# Azotobacter vinelandii accC, acetyl-CoA carboxylase, biotin carboxylase [[gene=accC]]

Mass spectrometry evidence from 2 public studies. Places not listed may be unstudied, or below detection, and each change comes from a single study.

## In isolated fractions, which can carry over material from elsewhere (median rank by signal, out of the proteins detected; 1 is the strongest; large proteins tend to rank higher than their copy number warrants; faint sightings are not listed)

* cultured cells, cytoplasm  no. 140 of 750 (1 study)
* cultured cells, outer membrane  no. 130 of 430 (1 study)
* cultured cells, partially purified extract  no. 310 of 1300 (1 study)